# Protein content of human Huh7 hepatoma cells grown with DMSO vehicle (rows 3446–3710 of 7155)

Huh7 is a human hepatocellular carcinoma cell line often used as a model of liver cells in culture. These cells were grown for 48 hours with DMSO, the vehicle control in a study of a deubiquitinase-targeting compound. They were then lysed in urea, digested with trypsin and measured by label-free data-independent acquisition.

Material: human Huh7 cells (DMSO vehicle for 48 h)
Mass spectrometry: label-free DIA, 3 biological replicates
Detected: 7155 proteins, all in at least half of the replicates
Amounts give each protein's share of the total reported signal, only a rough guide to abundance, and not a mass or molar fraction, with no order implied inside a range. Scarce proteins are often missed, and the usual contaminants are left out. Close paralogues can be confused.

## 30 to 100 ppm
AACS – Acetoacetyl-CoA synthetase [Q86V21]
ABCA2 – ATP-binding cassette sub-family A member 2 [Q9BZC7]
ABCC4 – ATP-binding cassette sub-family C member 4 [O15439]
ACADS – Short-chain specific acyl-CoA dehydrogenase, mitochondrial [P16219]
ACSF2 – Medium-chain acyl-CoA ligase ACSF2, mitochondrial [Q96CM8]
ACTR10 – Actin-related protein 10 [Q9NZ32]
AKAP1 – A-kinase anchor protein 1, mitochondrial [Q92667]
ALKBH2 – DNA oxidative demethylase ALKBH2 [Q6NS38]
ANAPC4 – Anaphase-promoting complex subunit 4 [Q9UJX5]
AP3M2 – AP-3 complex subunit mu-2 [P53677]
APOBEC3F – DNA dC->dU-editing enzyme APOBEC-3F [Q8IUX4]
ARHGEF18 – Rho guanine nucleotide exchange factor 18 [Q6ZSZ5]
ARID4B – AT-rich interactive domain-containing protein 4B [Q4LE39]
ASDURF – ASNSD1 upstream open reading frame protein [L0R819]
ASL – Argininosuccinate lyase [P04424]
ATPAF2 – ATP synthase mitochondrial F1 complex assembly factor 2 [Q8N5M1]
ATRX – Transcriptional regulator ATRX [P46100]
BAZ2A – Bromodomain adjacent to zinc finger domain protein 2A [Q9UIF9]
BAZ2B – Bromodomain adjacent to zinc finger domain protein 2B [Q9UIF8]
BCAM – Basal cell adhesion molecule [P50895]
BCL2L13 – Bcl-2-like protein 13 [Q9BXK5]
BCS1L – Mitochondrial chaperone BCS1 [Q9Y276]
BID – BH3-interacting domain death agonist [P55957]
BRK1 – Protein BRICK1 [Q8WUW1]
C17orf75 – Protein Njmu-R1 [Q9HAS0]
C1orf122 – Uncharacterized protein C1orf122 [Q6ZSJ8]
C5orf22 – UPF0489 protein C5orf22 [Q49AR2]
C9orf78 – Splicing factor C9orf78 [Q9NZ63]
CAMSAP2 – Calmodulin-regulated spectrin-associated protein 2 [Q08AD1]
CANT1 – Soluble calcium-activated nucleotidase 1 [Q8WVQ1]
CARMIL1 – F-actin-uncapping protein LRRC16A [Q5VZK9]
CASP6 – Caspase-6 [P55212]
CCDC93 – Coiled-coil domain-containing protein 93 [Q567U6]
CCNK – Cyclin-K [O75909]
CCNT1 – Cyclin-T1 [O60563]
CD276 – CD276 antigen [Q5ZPR3]
CD40 – Tumor necrosis factor receptor superfamily member 5 [P25942]
CDC42BPA – Serine/threonine-protein kinase MRCK alpha [Q5VT25]
CDCA7L – Cell division cycle-associated 7-like protein [Q96GN5]
CDK12 – Cyclin-dependent kinase 12 [Q9NYV4]
CEBPZOS – Protein CEBPZOS [A8MTT3]
CEMIP2 – Cell surface hyaluronidase CEMIP2 [Q9UHN6]
CEP78 – Centrosomal protein of 78 kDa [Q5JTW2]
CERS6 – Ceramide synthase 6 [Q6ZMG9]
CETN3 – Centrin-3 [O15182]
CHAF1A – Chromatin assembly factor 1 subunit A [Q13111]
CHLSN – Protein cholesin [Q9BRJ6]
CHRAC1 – Chromatin accessibility complex protein 1 [Q9NRG0]
CHTF8 – Chromosome transmission fidelity protein 8 homolog [P0CG13]
CLDND1 – Claudin domain-containing protein 1 [Q9NY35]
COG3 – Conserved oligomeric Golgi complex subunit 3 [Q96JB2]
COIL – Coilin [P38432]
CRYZL1 – Quinone oxidoreductase-like protein 1 [O95825]
CSNK2A2 – Casein kinase II subunit alpha' [P19784]
CWC22 – Pre-mRNA-splicing factor CWC22 homolog [Q9HCG8]
CWC27 – Spliceosome-associated protein CWC27 homolog [Q6UX04]
DCAF1 – DDB1- and CUL4-associated factor 1 [Q9Y4B6]
DCTN4 – Dynactin subunit 4 [Q9UJW0]
DCUN1D1 – DCN1-like protein 1 [Q96GG9]
DDX50 – ATP-dependent RNA helicase DDX50 [Q9BQ39]
DGCR8 – Microprocessor complex subunit DGCR8 [Q8WYQ5]
DHRS1 – Dehydrogenase/reductase SDR family member 1 [Q96LJ7]
DHX29 – ATP-dependent RNA helicase DHX29 [Q7Z478]
DHX40 – Probable ATP-dependent RNA helicase DHX40 [Q8IX18]
DMXL1 – DmX-like protein 1 [Q9Y485]
DNAJB2 – DnaJ homolog subfamily B member 2 [P25686]
DPM3 – Dolichol-phosphate mannosyltransferase subunit 3 [Q9P2X0]
EHMT2 – Histone-lysine N-methyltransferase EHMT2 [Q96KQ7]
EIF2B2 – Translation initiation factor eIF2B subunit beta [P49770]
EIF2D – Eukaryotic translation initiation factor 2D [P41214]
ENPP4 – Bis(5'-adenosyl)-triphosphatase ENPP4 [Q9Y6X5]
EP400 – E1A-binding protein p400 [Q96L91]
EPN1 – Epsin-1 [Q9Y6I3]
ERCC2 – General transcription and DNA repair factor IIH helicase subunit XPD [P18074]
ERCC6L – DNA excision repair protein ERCC-6-like [Q2NKX8]
ERN1 – Serine/threonine-protein kinase/endoribonuclease IRE1 [O75460]
ERRFI1 – ERBB receptor feedback inhibitor 1 [Q9UJM3]
EXOSC5 – Exosome complex component RRP46 [Q9NQT4]
EZH2 – Histone-lysine N-methyltransferase EZH2 [Q15910]
FAHD2A – Oxaloacetate tautomerase FAHD2A, mitochondrial [Q96GK7]
FAM114A1 – Protein NOXP20 [Q8IWE2]
FAM98A – Protein FAM98A [Q8NCA5]
FUCA2 – Plasma alpha-L-fucosidase [Q9BTY2]
GABPA – GA-binding protein alpha chain [Q06546]
GALNT12 – Polypeptide N-acetylgalactosaminyltransferase 12 [Q8IXK2]
GALNT7 – N-acetylgalactosaminyltransferase 7 [Q86SF2]
GBE1 – 1,4-alpha-glucan-branching enzyme [Q04446]
GINS1 – DNA replication complex GINS protein PSF1 [Q14691]
GMEB1 – Glucocorticoid modulatory element-binding protein 1 [Q9Y692]
GMPPA – Mannose-1-phosphate guanylyltransferase regulatory subunit alpha [Q96IJ6]
GOLGA4 – Golgin subfamily A member 4 [Q13439]
GOLGA7 – Golgin subfamily A member 7 [Q7Z5G4]
GRK6 – G protein-coupled receptor kinase 6 [P43250]
HEBP2 – Heme-binding protein 2 [Q9Y5Z4]
HLA-E – HLA class I histocompatibility antigen, alpha chain E [P13747]
HMOX1 – Heme oxygenase 1 [P09601]
IFI30 – Gamma-interferon-inducible lysosomal thiol reductase [P13284]
IKBKG – NF-kappa-B essential modulator [Q9Y6K9]
IMPACT – Protein IMPACT [Q9P2X3]
INF2 – Inverted formin-2 [Q27J81]
INTS2 – Integrator complex subunit 2 [Q9H0H0]
INTS4 – Integrator complex subunit 4 [Q96HW7]
ISCA2 – Iron-sulfur cluster assembly 2 homolog, mitochondrial [Q86U28]
ISOC2 – Isochorismatase domain-containing protein 2 [Q96AB3]
ITGA5 – Integrin alpha-5 [P08648]
JTB – Protein JTB [O76095]
KIAA1671 – Uncharacterized protein KIAA1671 [Q9BY89]
KIF22 – Kinesin-like protein KIF22 [Q14807]
KIFC1 – Kinesin-like protein KIFC1 [Q9BW19]
KPNA1 – Importin subunit alpha-5 [P52294]
LRRC40 – Leucine-rich repeat-containing protein 40 [Q9H9A6]
LUC7L – Putative RNA-binding protein Luc7-like 1 [Q9NQ29]
MAP2K3 – Dual specificity mitogen-activated protein kinase kinase 3 [P46734]
MAP4K4 – Mitogen-activated protein kinase kinase kinase kinase 4 [O95819]
MARCHF5 – E3 ubiquitin-protein ligase MARCHF5 [Q9NX47]
MBTPS1 – Membrane-bound transcription factor site-1 protease [Q14703]
MCCC2 – Methylcrotonoyl-CoA carboxylase beta chain, mitochondrial [Q9HCC0]
MECP2 – Methyl-CpG-binding protein 2 [P51608]
MECR – Enoyl-[acyl-carrier-protein] reductase, mitochondrial [Q9BV79]
MIDEAS – Mitotic deacetylase-associated SANT domain protein [Q6PJG2]
MMTAG2 – Multiple myeloma tumor-associated protein 2 [Q9BU76]
MORC3 – MORC family CW-type zinc finger protein 3 [Q14149]
MPG – DNA-3-methyladenine glycosylase [P29372]
MPHOSPH8 – M-phase phosphoprotein 8 [Q99549]
MRPL33 – Large ribosomal subunit protein bL33m [O75394]
MRPL42 – Large ribosomal subunit protein mL42 [Q9Y6G3]
MRPS21 – Small ribosomal subunit protein bS21m [P82921]
MSRB2 – Methionine-R-sulfoxide reductase B2, mitochondrial [Q9Y3D2]
MST1R – Macrophage-stimulating protein receptor [Q04912]
MTX3 – Metaxin-3 [Q5HYI7]
MYO9B – Unconventional myosin-IXb [Q13459]
NAA25 – N-alpha-acetyltransferase 25, NatB auxiliary subunit [Q14CX7]
NARS2 – Asparaginyl-tRNA synthetase [Q96I59]
NAT14 – Probable N-acetyltransferase 14 [Q8WUY8]
NBAS – NBAS subunit of NRZ tethering complex [A2RRP1]
NCAPD3 – Condensin-2 complex subunit D3 [P42695]
NCBP3 – Nuclear cap-binding protein subunit 3 [Q53F19]
NCK1 – SH2/SH3 adapter protein NCK1 [P16333]
NCOR2 – Nuclear receptor corepressor 2 [Q9Y618]
NDUFAF7 – Protein arginine methyltransferase NDUFAF7, mitochondrial [Q7L592]
NFAT5 – Nuclear factor of activated T-cells 5 [O94916]
NFKB1 – Nuclear factor NF-kappa-B p105 subunit [P19838]
NHERF2 – Na(+)/H(+) exchange regulatory cofactor NHE-RF2 [Q15599]
NHSL3 – NHS-like protein 3 [Q9P206]
NUMB – Protein numb homolog [P49757]
OPLAH – 5-oxoprolinase [O14841]
OSBPL3 – Oxysterol-binding protein-related protein 3 [Q9H4L5]
OSGEPL1 – tRNA N6-adenosine threonylcarbamoyltransferase, mitochondrial [Q9H4B0]
OSTF1 – Osteoclast-stimulating factor 1 [Q92882]
OVCA2 – Esterase OVCA2 [Q8WZ82]
PACSIN3 – Protein kinase C and casein kinase substrate in neurons protein 3 [Q9UKS6]
PALD1 – Paladin [Q9ULE6]
PALS2 – Protein PALS2 [Q9NZW5]
PARVA – Alpha-parvin [Q9NVD7]
PAWR – PRKC apoptosis WT1 regulator protein [Q96IZ0]
PCYT1A – Choline-phosphate cytidylyltransferase A [P49585]
PGS1 – CDP-diacylglycerol--glycerol-3-phosphate 3-phosphatidyltransferase, mitochondrial [Q32NB8]
PIGT – GPI-anchor transamidase component PIGT [Q969N2]
PIGU – GPI-anchor transamidase component PIGU [Q9H490]
PIK3R1 – Phosphatidylinositol 3-kinase regulatory subunit alpha [P27986]
PLEKHF2 – Pleckstrin homology domain-containing family F member 2 [Q9H8W4]
PPM1A – Protein phosphatase 1A [P35813]
PRKAA1 – 5'-AMP-activated protein kinase catalytic subunit alpha-1 [Q13131]
PRKAB1 – 5'-AMP-activated protein kinase subunit beta-1 [Q9Y478]
PRKCE – Protein kinase C epsilon type [Q02156]
PTER – N-acetyltaurine hydrolase [Q96BW5]
PTPN23 – Tyrosine-protein phosphatase non-receptor type 23 [Q9H3S7]
PTPN6 – Tyrosine-protein phosphatase non-receptor type 6 [P29350]
PTRHD1 – Putative peptidyl-tRNA hydrolase PTRHD1 [Q6GMV3]
PURA – Transcriptional activator protein Pur-alpha [Q00577]
PVR – Poliovirus receptor [P15151]
QRSL1 – Glutamyl-tRNA(Gln) amidotransferase subunit A, mitochondrial [Q9H0R6]
RAB12 – Ras-related protein Rab-12 [Q6IQ22]
RAB23 – Ras-related protein Rab-23 [Q9ULC3]
RAB25 – Ras-related protein Rab-25 [P57735]
RAB9A – Ras-related protein Rab-9A [P51151]
RAC3 – Ras-related C3 botulinum toxin substrate 3 [P60763]
RACGAP1 – Rac GTPase-activating protein 1 [Q9H0H5]
RALGPS2 – Ras-specific guanine nucleotide-releasing factor RalGPS2 [Q86X27]
RBMS2 – RNA-binding motif, single-stranded-interacting protein 2 [Q15434]
RDH14 – Retinol dehydrogenase 14 [Q9HBH5]
REPS1 – RalBP1-associated Eps domain-containing protein 1 [Q96D71]
RFC1 – Replication factor C subunit 1 [P35251]
RFT1 – Man(5)GlcNAc(2)-PP-dolichol translocation protein RFT1 [Q96AA3]
RIOX2 – Ribosomal oxygenase 2 [Q8IUF8]
RLIG1 – RNA ligase 1 [Q8N999]
RP2 – Protein XRP2 [O75695]
RPP38 – Ribonuclease P protein subunit p38 [P78345]
RPTOR – Regulatory-associated protein of mTOR [Q8N122]
RRAS2 – Ras-related protein R-Ras2 [P62070]
RTCA – RNA 3'-terminal phosphate cyclase [O00442]
RTF2 – Replication termination factor 2 [Q9BY42]
SCRN2 – Secernin-2 [Q96FV2]
SDCBP – Syntenin-1 [O00560]
SDE2 – Splicing regulator SDE2 [Q6IQ49]
SEC11C – Signal peptidase complex catalytic subunit SEC11C [Q9BY50]
SELENOO – Protein adenylyltransferase SelO, mitochondrial [Q9BVL4]
SELENOS – Selenoprotein S [Q9BQE4]
SEPTIN6 – Septin-6 [Q14141]
SFSWAP – Splicing factor, suppressor of white-apricot homolog [Q12872]
SGPP1 – Sphingosine-1-phosphate phosphatase 1 [Q9BX95]
SH3RF1 – E3 ubiquitin-protein ligase SH3RF1 [Q7Z6J0]
SHARPIN – Sharpin [Q9H0F6]
SLC17A5 – Sialin [Q9NRA2]
SLC25A32 – Solute carrier family 25 member 32 [Q9H2D1]
SLC27A6 – Long-chain fatty acid transport protein 6 [Q9Y2P4]
SLC30A1 – Proton-coupled zinc antiporter SLC30A1 [Q9Y6M5]
SLC30A7 – Zinc transporter 7 [Q8NEW0]
SLC35A4 – SLC35A4 upstream open reading frame protein [L0R6Q1]
SLC4A2 – Anion exchange protein 2 [P04920]
SMYD3 – Histone-lysine N-methyltransferase SMYD3 [Q9H7B4]
SNX9 – Sorting nexin-9 [Q9Y5X1]
SOAT1 – Sterol O-acyltransferase 1 [P35610]
SORBS3 – Vinexin [O60504]
SOS1 – Son of sevenless homolog 1 [Q07889]
SPAG17 – Sperm-associated antigen 17 [Q6Q759]
SPC24 – Kinetochore protein Spc24 [Q8NBT2]
SPIN1 – Spindlin-1 [Q9Y657]
SSBP3 – Single-stranded DNA-binding protein 3 [Q9BWW4]
STRIP1 – Striatin-interacting protein 1 [Q5VSL9]
STRN – Striatin [O43815]
SUDS3 – Sin3 histone deacetylase corepressor complex component SDS3 [Q9H7L9]
SUGP1 – SURP and G-patch domain-containing protein 1 [Q8IWZ8]
TAF5L – TAF5-like RNA polymerase II p300/CBP-associated factor-associated factor 65 kDa subunit 5L [O75529]
TASOR – Protein TASOR [Q9UK61]
TENT4B – Terminal nucleotidyltransferase 4B [Q8NDF8]
THAP11 – THAP domain-containing protein 11 [Q96EK4]
TIMM8B – Mitochondrial import inner membrane translocase subunit Tim8 B [Q9Y5J9]
TMBIM6 – Bax inhibitor 1 [P55061]
TMEM50B – Transmembrane protein 50B [P56557]
TMX2 – Thioredoxin-related transmembrane protein 2 [Q9Y320]
TNKS1BP1 – 182 kDa tankyrase-1-binding protein [Q9C0C2]
TOR4A – Torsin-4A [Q9NXH8]
TPX2 – Targeting protein for Xklp2 [Q9ULW0]
TRIM33 – E3 ubiquitin-protein ligase TRIM33 [Q9UPN9]
TRIP4 – Activating signal cointegrator 1 [Q15650]
TRMT1 – tRNA (guanine(26)-N(2))-dimethyltransferase [Q9NXH9]
TSC22D1 – TSC22 domain family protein 1 [Q15714]
TUBGCP2 – Gamma-tubulin complex component 2 [Q9BSJ2]
TYW3 – tRNA wybutosine-synthesizing protein 3 homolog [Q6IPR3]
UACA – Uveal autoantigen with coiled-coil domains and ankyrin repeats [Q9BZF9]
UBASH3B – Ubiquitin-associated and SH3 domain-containing protein B [Q8TF42]
UBR7 – Putative E3 ubiquitin-protein ligase UBR7 [Q8N806]
UGT8 – 2-hydroxyacylsphingosine 1-beta-galactosyltransferase [Q16880]
URB1 – Nucleolar pre-ribosomal-associated protein 1 [O60287]
URB2 – Unhealthy ribosome biogenesis protein 2 homolog [Q14146]
UTP11 – Probable U3 small nucleolar RNA-associated protein 11 [Q9Y3A2]
UXS1 – UDP-glucuronic acid decarboxylase 1 [Q8NBZ7]
VKORC1L1 – Vitamin K epoxide reductase complex subunit 1-like protein 1 [Q8N0U8]
VPS33B – Vacuolar protein sorting-associated protein 33B [Q9H267]
VPS45 – Vacuolar protein sorting-associated protein 45 [Q9NRW7]
VWA8 – von Willebrand factor A domain-containing protein 8 [A3KMH1]
WBP2 – WW domain-binding protein 2 [Q969T9]
WDR45B – WD repeat domain phosphoinositide-interacting protein 3 [Q5MNZ6]
WDR47 – WD repeat-containing protein 47 [O94967]
WDR70 – WD repeat-containing protein 70 [Q9NW82]
XPO7 – Exportin-7 [Q9UIA9]
YBEY – Endoribonuclease YbeY [P58557]
YTHDC2 – 3'-5' RNA helicase YTHDC2 [Q9H6S0]
ZBTB7A – Zinc finger and BTB domain-containing protein 7A [O95365]
ZC2HC1A – Zinc finger C2HC domain-containing protein 1A [Q96GY0]
ZDHHC5 – Palmitoyltransferase ZDHHC5 [Q9C0B5]
ZMYM1 – Zinc finger MYM-type protein 1 [Q5SVZ6]
ZMYND8 – MYND-type zinc finger-containing chromatin reader ZMYND8 [Q9ULU4]
ZW10 – Centromere/kinetochore protein zw10 homolog [O43264]